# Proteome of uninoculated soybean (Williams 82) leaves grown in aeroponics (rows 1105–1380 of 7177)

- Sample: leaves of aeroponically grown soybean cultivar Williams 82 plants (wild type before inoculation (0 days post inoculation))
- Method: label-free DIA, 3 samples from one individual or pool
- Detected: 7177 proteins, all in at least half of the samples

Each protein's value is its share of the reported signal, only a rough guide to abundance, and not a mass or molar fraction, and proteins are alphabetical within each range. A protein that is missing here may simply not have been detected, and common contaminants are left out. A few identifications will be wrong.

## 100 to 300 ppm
- A0A0R0EK54, glucose-6-phosphate dehydrogenase (NADP(+))
- A0A0R0ERR0, AAA+ ATPase domain-containing protein
- A0A0R0G3Y8, 4-hydroxy-4-methyl-2-oxoglutarate aldolase
- A0A0R0GA69, Aspartic proteinase
- A0A0R0GFI8, E1 ubiquitin-activating enzyme
- A0A0R0H289, Serine hydroxymethyltransferase
- A0A0R0H5H3, Plastid developmental protein DAG
- A0A0R0I5G1, valine--tRNA ligase
- A0A0R0J4W7, RNA helicase
- A0A0R0JAG1, Catalase
- A0A0R0KJF0, Methylenetetrahydrofolate reductase
- ALDH2B2, Aldehyde dehydrogenase domain-containing protein [I1JC17]
- ALDH2C4, Aldehyde dehydrogenase domain-containing protein [I1KIS3]
- ALDH3I1, Aldehyde dehydrogenase [I1KNX5]
- C6SX97, Uncharacterized protein
- C6SXR8, MD-2-related lipid-recognition domain-containing protein
- C6T456, Acyl carrier protein
- C6T9Z5, Formate dehydrogenase, mitochondrial
- C6TDJ3, STI1/HOP DP domain-containing protein
- EU3, CobW/HypB/UreG nucleotide-binding domain-containing protein [C6T9B1]
- GIP1, Probable aspartic proteinase GIP1 [I1JNS6]
- GLYI-3, lactoylglutathione lyase [I1JUU8]
- GLYMA_01G162000, RRM domain-containing protein [C6TAB9]
- GLYMA_01G173300, glucose-6-phosphate 1-epimerase [I1J8T9]
- GLYMA_01G225200, Long-chain-fatty-acid--CoA ligase [I1JAD1]
- GLYMA_02G047800, 40S ribosomal protein S4 [A0A0R4J2M7]
- GLYMA_03G069600, uracil phosphoribosyltransferase [I1JLN6]
- GLYMA_03G097300, AB hydrolase-1 domain-containing protein [I1JME3]
- GLYMA_03G219500, Peptidase S9 prolyl oligopeptidase catalytic domain-containing protein [I1JQS1]
- GLYMA_03G239000, Mevalonate kinase [I1JRE0]
- GLYMA_04G016800, HMG box domain-containing protein [I1JSU0]
- GLYMA_04G032600, Glucose-6-phosphate isomerase [I1JTB8]
- GLYMA_04G055900, Ferredoxin-like protein [I1JU13]
- GLYMA_04G065600, Bifunctional inhibitor/plant lipid transfer protein/seed storage helical domain-containing protein [I1JUB4]
- GLYMA_04G167900, Chlorophyll a-b binding protein, chloroplastic [I1JWT9]
- GLYMA_04G222400, Chalcone-flavonone isomerase family protein [A0A0R4J387]
- GLYMA_05G001100, Large ribosomal subunit protein uL22c [I1K1P2]
- GLYMA_05G209200, Puromycin-sensitive aminopeptidase [A0A0R0K5H8]
- GLYMA_05G243800, Uncharacterized protein [I1K5E6]
- GLYMA_06G156400, Ultraviolet-B receptor UVR8 [I1KBN0]
- GLYMA_06G249300, PPIase cyclophilin-type domain-containing protein [I1KE04]
- GLYMA_07G059800, Glyoxylate/succinic semialdehyde reductase 1 [I1KHZ3]
- GLYMA_07G125900, Acid phosphatase [I1KJR7]
- GLYMA_07G140200, glutathione transferase [I1KK63]
- GLYMA_07G273700, Uncharacterized protein [I1KNT4]
- GLYMA_08G093400, Geranylgeranyl pyrophosphate synthase [I1KRQ8]
- GLYMA_08G124900, PDZ domain-containing protein [I1KSN5]
- GLYMA_08G179600, Peroxidase [A0A0R0INP8]
- GLYMA_09G120200, DNA topoisomerase (ATP-hydrolyzing) [A0A368UHN9]
- GLYMA_09G222500, Uncharacterized protein [K7LFD7]
- GLYMA_09G231200, BAG domain-containing protein [A0A0R4J460]
- GLYMA_09G262800, (+)-neomenthol dehydrogenase [K7LG74]
- GLYMA_09G281900, Isoliquiritigenin 2'-O-methyltransferase [I1L776]
- GLYMA_10G253700, Gnk2-homologous domain-containing protein [A0A0R0HYZ6]
- GLYMA_10G298200, Peptidyl-prolyl cis-trans isomerase [I1LFL7]
- GLYMA_11G079600, SKP1-like protein [A0A0R0HM17]
- GLYMA_11G093200, assimilatory sulfite reductase (ferredoxin) [I1LIJ6]
- GLYMA_11G100800, Photosystem II stability/assembly factor [A0A368ULI9]
- GLYMA_11G117600, RRM domain-containing protein [K7LP97]
- GLYMA_11G181100, Photosystem I subunit O [I1LKN9]
- GLYMA_11G208000, Uncharacterized protein [K7LRE0]
- GLYMA_12G001900, CRAL-TRIO domain-containing protein [I1LNP2]
- GLYMA_12G010300, Ancestral coatomer element 1 Sec16/Sec31 domain-containing protein [A0A368UK08]
- GLYMA_12G019900, NAD-dependent epimerase/dehydratase domain-containing protein [A0A0R0HDJ8]
- GLYMA_12G201900, Small ribosomal subunit protein uS7 domain-containing protein [I1LUE0]
- GLYMA_13G177900, Small ribosomal subunit protein uS5c [I1M091]
- GLYMA_13G221100, Ubiquitin-like domain-containing protein [I1M1J1]
- GLYMA_13G255900, Glutamine amidotransferase domain-containing protein [I1M2L9]
- GLYMA_13G365500, MBD domain-containing protein [A0A0R0GZ86]
- GLYMA_14G064500, Cucumisin [A0A368UIA9]
- GLYMA_15G087200, PdxS/SNZ N-terminal domain-containing protein [I1MEW6]
- GLYMA_15G202300, Peptidyl-prolyl cis-trans isomerase [I1MI02]
- GLYMA_16G018300, Pyruvate dehydrogenase E1 component subunit alpha [I1MKC6]
- GLYMA_16G037900, Uncharacterized protein [I1MKY3]
- GLYMA_16G043500, Apyrase [A0A368UGT8]
- GLYMA_16G129900, Peptidyl-prolyl cis-trans isomerase [I1MN74]
- GLYMA_17G072300, Translation initiation factor IF-3 [A0A0R0FI85]
- GLYMA_17G127100, PCI domain-containing protein [A0A0R4J5N5]
- GLYMA_18G138900, Proteasome subunit beta [K7MS03]
- GLYMA_18G242300, isopentenyl-diphosphate Delta-isomerase [I1N3Z3]
- GLYMA_18G300600, Ras-related protein RABA5d-like [I1N5F7]
- GLYMA_19G249000, Peptidyl-prolyl cis-trans isomerase [A0A0R0ETG1]
- GLYMA_20G089400, Eukaryotic translation initiation factor 3 subunit M [A0A0R0EK65]
- GSTF13, glutathione transferase [I1N104]
- HIDH, 2-hydroxyisoflavanone dehydratase [Q5NUF3]
- HOP1, Hsp70-Hsp90 organizing protein 1 [Q43468]
- HSP90A1, Heat shock protein 90-1 [I1L314]
- I1JGK9, 40S ribosomal protein S17
- I1JZD4, RRM domain-containing protein
- I1K4M0, Aminotransferase class I/classII domain-containing protein
- I1L8S1, 40S ribosomal protein S23
- I1M6R8, peptide-methionine (S)-S-oxide reductase
- I1MC39, Tubulin beta chain
- I1MEK5, 40S ribosomal protein S6
- IFS2, 2-hydroxyisoflavanone synthase [Q9SWR5]
- K7LRU6, SAP domain-containing protein
- K7LSH9, methionine--tRNA ligase
- L1, Cysteine proteinase inhibitor [C6SYG7]
- LOC100170727, L-ascorbate peroxidase [B0M196]
- LOC100305473, Ribosomal protein L15 [C6SV78]
- LOC100305531, V-type proton ATPase subunit F [C6SVI1]
- LOC100305798, 60S ribosomal protein L34 [C6SWN5]
- LOC100305906, Glutaredoxin domain-containing protein [C6SX42]
- LOC100499656, 30S ribosomal protein S20, chloroplastic [C6SV60]
- LOC100499852, 40S ribosomal protein S24 [C6SXD3]
- LOC100499867, Cytochrome b-c1 complex subunit 7 [C6SXJ9]
- LOC100499879, Thioredoxin domain-containing protein [I1K7N6]
- LOC100500072, 30S ribosomal protein S6 alpha, chloroplastic [C6T002]
- LOC100500231, E2 ubiquitin-conjugating enzyme [C6T129]
- LOC100500688, Obg-like ATPase 1 [K7L8F3]
- LOC100527026, Omega-hydroxypalmitate O-feruloyl transferase [I1K6Q2]
- LOC100527190, Ribosomal protein L13a [C6T3K3]
- LOC100527288, Uncharacterized protein [C6T3V8]
- LOC100527579, Ubiquitin-like domain-containing protein [C6T4R9]
- LOC100775785, DNA damage-binding protein 1 [I1LFD7]
- LOC100775919, Mg-protoporphyrin IX chelatase [K7K5C0]
- LOC100776079, Bacterial surface antigen (D15) domain-containing protein [I1MDC4]
- LOC100776102, STI1 domain-containing protein [I1J9Y0]
- LOC100776541, 5-methyltetrahydropteroyltriglutamate--homocysteine S-methyltransferase [I1JWK3]
- LOC100776683, Uncharacterized protein [I1MZF9]
- LOC100776765, DUF642 domain-containing protein [I1M9K9]
- LOC100776863, spermidine synthase [I1N1F7]
- LOC100777522, Beta-adaptin-like protein [I1JAF7]
- LOC100777972, Uncharacterized protein [I1JT95]
- LOC100778196, Ig-like domain-containing protein [I1MCN3]
- LOC100778244, Biotin carboxyl carrier protein of acetyl-CoA carboxylase [I1L691]
- LOC100778397, Strictosidine synthase conserved region domain-containing protein [I1MMY1]
- LOC100778609, ATP-dependent Clp protease proteolytic subunit [I1JDN1]
- LOC100779145, phenylalanine--tRNA ligase [I1JDN2]
- LOC100779195, Protein MAINTENANCE OF PSII UNDER HIGH LIGHT 1 [I1JW18]
- LOC100779302, Histone-binding protein RBBP4 N-terminal domain-containing protein [I1L1H2]
- LOC100780082, fructokinase [I1LJP3]
- LOC100780187, V-type proton ATPase subunit C [I1MLB7]
- LOC100780213, Acetyl-CoA C-acetyltransferase [I1MQX3]
- LOC100780325, Uncharacterized protein [I1KIP9]
- LOC100781128, peptidylprolyl isomerase [I1N1Y9]
- LOC100781197, UDP-glucose 6-dehydrogenase [K7KMG0]
- LOC100781350, serine--tRNA ligase [I1NIY6]
- LOC100781379, Aspartyl aminopeptidase [I1KC56]
- LOC100782598, Eukaryotic translation initiation factor 3 subunit A [K7MYU5]
- LOC100782717, K Homology domain-containing protein [I1MXD1]
- LOC100783125, V-type proton ATPase subunit a [I1LJ94]
- LOC100783173, malate dehydrogenase [I1JZP0]
- LOC100783252, isoleucine--tRNA ligase [I1MRI5]
- LOC100783572, EF-hand domain-containing protein [A0A0R4J3Q2]
- LOC100783637, Uncharacterized protein [I1N0K6]
- LOC100783650, AAA+ ATPase domain-containing protein [A0A0R0EW30]
- LOC100784434, Phospholipase D [I1M5T2]
- LOC100784608, Coatomer subunit gamma [I1K778]
- LOC100784862, T-complex protein 1 subunit eta [I1JIP5]
- LOC100785827, ATP-dependent Clp protease proteolytic subunit [I1K0W1]
- LOC100785990, ADP/ATP translocase [I1LUH6]
- LOC100786086, Thioredoxin reductase [I1J8A4]
- LOC100786456, Tropinone reductase I [A0A0R0F1L5]
- LOC100787024, Uncharacterized protein [K7MZ77]
- LOC100788172, indole-3-glycerol-phosphate synthase [I1M7M5]
- LOC100788278, Methanethiol oxidase [I1LN34]
- LOC100788347, Semialdehyde dehydrogenase NAD-binding domain-containing protein [I1KL32]
- LOC100788381, Peptidase M24 domain-containing protein [I1J7C8]
- LOC100788418, Eukaryotic translation initiation factor 3 subunit E [I1LA47]
- LOC100788455, Photosynthetic NDH subunit of subcomplex B 2, chloroplastic [I1N873]
- LOC100788687, Protein disulfide-isomerase [I1KAB7]
- LOC100788766, MPBQ/MBSQ family SAM-binding methyltransferase profile domain-containing protein [I1JB52]
- LOC100789132, Proteasome assembly chaperone 1 [I1JEN8]
- LOC100789789, Alpha-1,4 glucan phosphorylase [I1KYU6]
- LOC100789799, Arginase [K7K3R6]
- LOC100790090, RNA helicase [A0A0R4J3G4]
- LOC100790223, Protein disulfide-isomerase [I1LL59]
- LOC100790249, Dienelactone hydrolase domain-containing protein [I1LU40]
- LOC100791083, Protein transport protein Sec24-like [I1NBN5]
- LOC100791148, Stress-response A/B barrel domain-containing protein [A0A0R0JDX3]
- LOC100791275, Peroxidase [A0A0R4J5X1]
- LOC100791569, adenine phosphoribosyltransferase [K7MLJ5]
- LOC100791679, Tocopherol cyclase [I1K9C2]
- LOC100792057, Carboxypeptidase [A0A0R0FVK4]
- LOC100792645, Carboxypeptidase [K7LIK2]
- LOC100792650, Glutaredoxin domain-containing protein [I1JLD1]
- LOC100793021, 4-alpha-glucanotransferase [I1N8M8]
- LOC100793134, VHS domain-containing protein [C6TGU6]
- LOC100793264, Aconitate hydratase [K7KYB1]
- LOC100793356, GDP-L-fucose synthase [I1N344]
- LOC100793485, Eukaryotic translation initiation factor 3 subunit I [I1J582]
- LOC100793494, CCT-theta [I1JD52]
- LOC100793575, CTLH domain-containing protein [I1NJ39]
- LOC100793768, Enoyl reductase (ER) domain-containing protein [I1LVH0]
- LOC100794066, UTP--glucose-1-phosphate uridylyltransferase [I1LM73]
- LOC100794121, Peptidase M20 dimerisation domain-containing protein [I1M5E5]
- LOC100794138, AB hydrolase-1 domain-containing protein [I1KIU3]
- LOC100794561, Thioredoxin reductase [I1JGA5]
- LOC100795004, ABC-type xenobiotic transporter [I1M1I0]
- LOC100795032, RNA helicase [A0A0R0GBB6]
- LOC100795309, Ras-related protein Rab7 [A0A0R4J4D0]
- LOC100796094, DUF642 domain-containing protein [C6T8R3]
- LOC100796103, 6-phosphogluconate dehydrogenase, decarboxylating [I1KWM7]
- LOC100796117, Malic enzyme [I1J4J6]
- LOC100796340, PDZ domain-containing protein [K7K8I2]
- LOC100797023, fructokinase [C6TGN8]
- LOC100797501, acetylornithine transaminase [K7L145]
- LOC100797805, CCT-beta [I1LRE4]
- LOC100798414, Uncharacterized protein [A0A0R0J154]
- LOC100798459, Triosephosphate isomerase, chloroplastic [C6TK33]
- LOC100798636, Heat shock cognate 70 kDa protein [K7MVC1]
- LOC100799613, Eukaryotic translation initiation factor 3 subunit D [I1MEK0]
- LOC100799654, Subtilisin-like protease [I1MXJ1]
- LOC100800113, ATP-dependent Clp protease proteolytic subunit [I1K0I6]
- LOC100801514, BZIP domain-containing protein [I1LIN2]
- LOC100801560, Mg-protoporphyrin IX chelatase [I1M038]
- LOC100801962, 2Fe-2S ferredoxin-type domain-containing protein [I1KYX9]
- LOC100802075, NTF2 domain-containing protein [I1K3M8]
- LOC100802224, Clathrin heavy chain [I1LMS9]
- LOC100802459, Lipoxygenase [I1KH70]
- LOC100802847, Glyoxylate/succinic semialdehyde reductase 1 [I1MKN2]
- LOC100803176, Dihydrolipoyl dehydrogenase [I1MGG7]
- LOC100803327, Sigma 54 modulation/S30EA ribosomal protein C-terminal domain-containing protein [I1KB15]
- LOC100803358, Lipoxygenase [I1MD20]
- LOC100803381, NADH:flavin oxidoreductase/NADH oxidase N-terminal domain-containing protein [I1JAQ7]
- LOC100803720, PCI domain-containing protein [I1KRD4]
- LOC100803796, Eukaryotic translation initiation factor 3 subunit A [I1JPD4]
- LOC100804064, asparagine--tRNA ligase [I1KPU2]
- LOC100804190, LysM domain-containing protein [I1K380]
- LOC100804285, Elongation factor Ts, mitochondrial [I1L4K9]
- LOC100804455, PCI domain-containing protein [C6TJL2]
- LOC100805621, Uncharacterized protein [I1K6N2]
- LOC100806082, serine--tRNA ligase [I1LBD0]
- LOC100806530, Alpha/beta hydrolase fold-3 domain-containing protein [I1KFJ1]
- LOC100806837, Coatomer subunit delta [A0A0R4J654]
- LOC100808070, Oxysterol-binding protein [C6THD1]
- LOC100808254, Ferredoxin [I1LTF4]
- LOC100808722, Uncharacterized protein [I1JJF1]
- LOC100808812, L-ascorbate oxidase [A0A0R4J4T7]
- LOC100809144, PDZ domain-containing protein [I1LME4]
- LOC100809452, Glucose-6-phosphate isomerase [I1JGY5]
- LOC100809557, Senescence-associated carboxylesterase 101 [I1LWE5]
- LOC100809629, U2A'/phosphoprotein 32 family A C-terminal domain-containing protein [I1JCR1]
- LOC100809737, Aconitase A/isopropylmalate dehydratase small subunit swivel domain-containing protein [I1KH38]
- LOC100810004, glucan endo-1,3-beta-D-glucosidase [I1N4K3]
- LOC100810190, Protoporphyrinogen oxidase [A0A0R4J461]
- LOC100810328, Protein TIC110, chloroplastic [I1JHJ8]
- LOC100810850, fumarate hydratase [A0A0R4J2N2]
- LOC100811089, 3-phosphoshikimate 1-carboxyvinyltransferase [I1JKP7]
- LOC100811217, Uncharacterized protein [I1J6L0]
- LOC100812294, Glutamine cyclotransferase [K7LDM2]
- LOC100812330, Alpha-galactosidase [I1N3A6]
- LOC100812558, Amine oxidase domain-containing protein [A0A0R0K195]
- LOC100813308, NmrA-like domain-containing protein [I1K7Q8]
- LOC100813414, Uncharacterized protein [I1JRU5]
- LOC100813682, Enoyl reductase (ER) domain-containing protein [C6TID4]
- LOC100813940, Protein transport protein SEC23 [I1MYB9]
- LOC100814490, RRM domain-containing protein [I1N727]
- LOC100814518, Chorismate synthase [I1NHF4]
- LOC100814740, Beta-glucosidase [I1KJ35]
- LOC100816266, CBBY-like protein [I1JXF1]
- LOC100816288, Uncharacterized protein [I1JZH6]
- LOC100816763, proline--tRNA ligase [I1JQX3]
- LOC100816766, Cyclase family protein [C6TFP5]
- LOC100816855, Translation elongation factor EF1B beta/delta subunit guanine nucleotide exchange domain-containing protein [I1M786]
- LOC100817016, PCI domain-containing protein [I1K4U3]
- LOC100817017, Magnesium-protoporphyrin IX methyltransferase C-terminal domain-containing protein [I1K6T6]
- LOC100817128, Uncharacterized protein [C6TME1]
- LOC100817195, CN hydrolase domain-containing protein [I1K8F4]
- LOC100817201, Nucleotidyl transferase domain-containing protein [K7KVU9]
- LOC100818233, Osmotin-like protein [I1LQR8]
- LOC100818830, adenylate kinase [I1MI09]
- LOC100819151, Isocitrate dehydrogenase [I1K1I6]
- LOC100819646, Uncharacterized protein [A0A0R0HXT4]
- LOC100820521, GrpE protein homolog [K7MXZ0]
- LOC547729, beta-glucosidase [I1LA42]
- LOC548080, H15 domain-containing protein [I1JHW6]
- LOC732543, Gamma-tocopherol methyltransferase [Q56GA2]
- Pap3, Purple acid phosphatase [Q6YGT9]
- PR10, Pathogenesis-related protein 10 [E6YBW4]
- PURA, Adenylosuccinate synthetase, chloroplastic [I1N933]
- Q948P6, Ferritin-3, chloroplastic
- RAB2, Guanine nucleotide regulatory protein [I1L068]
- SAD1, Acyl-[acyl-carrier-protein] desaturase [B8XJY3]
- WBb225L1.3, WBb225L1.3 protein [I1LPY7]